# Zinc finger protein 773 (ZNF773), Homo sapiens

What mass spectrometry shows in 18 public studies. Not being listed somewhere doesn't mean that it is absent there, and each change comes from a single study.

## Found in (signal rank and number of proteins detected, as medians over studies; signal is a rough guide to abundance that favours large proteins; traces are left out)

- cancer cell lines; no. 3500 of 7300 (1 study)
- CD34+ hematopoietic stem/progenitor cells; no. 4600 of 7000 (1 study)
- T-ALL cells; no. 5100 of 7500 (1 study)
- mesenchymal stem cells; no. 5100 of 7500 (1 study)
- NCI-H660 cells; no. 5800 of 9500 (1 study)
- LNCaP cells; no. 5600 of 8800 (1 study)
- Merkel cell carcinoma xenograft tumor (Homo sapiens with Mus musculus); no. 6400 of 11000 (1 study)
- SNU-C5 cells; no. 5500 of 8000 (1 study)
- SNU-C5 cells (Homo sapiens with Escherichia coli); no. 5900 of 9100 (1 study)
- HEK293 cells; no. 5900 of 8700 (1 study)
- HT-1080 cells; no. 6100 of 8900 (1 study)

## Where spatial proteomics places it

- nucleus; NCI-H1568 cells, NCI-H2009 cells, NCI-H727 cells

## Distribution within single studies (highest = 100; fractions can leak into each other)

- HCC1937 cells 100, HCC70 cells 77, HCC1187 cells 73, HCC1569 cells 70, down to SK-BR-3 cells 40
- HCC1143 cells 100, MCF7 cells 70, SUM149PT cells 53, HCC38 cells 46, down to MDA-MB-157 cells 34
- HCC1937 cells 100, SUM185PE cells 75, MDA-MB-468 cells 66, BT-549 cells 51, down to HCC2157 cells 22
- COG-LL-317 cells 100, MOLT-13 cells 94, TMD5 cells 92, 380 cells 90, down to COG-LL-402h cells 13

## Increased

- LPS (24 h) vs untreated — differentiated polarized monolayers of human ARPE-19 cells — 1.4x (n=3)
- replicative senescent vs proliferative cells — human IMR90 lung fibroblasts — 1.6x (n=4)
- compound T (48 h) vs DMSO — human PC3 cells — 2x (n=3)

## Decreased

- gefitinib (48 h) vs untreated, both with control siRNA — human A431 epidermoid carcinoma cells — 1.4x (n=3)
- induced hepatocytes vs iPSCs, both control — induced hepatocytes differentiated from human iPSCs in culture vs human induced pluripotent stem cells — 3.4x (n=5)
- long-term estrogen-deprived (LTED) vs parental, both serum-starved and unstimulated — human MCF7 breast cancer cells — 2.6x (n=3)
- temozolomide for 21 days vs untreated — human U251 glioblastoma cells under continuous temozolomide treatment — 4.7x (n=5)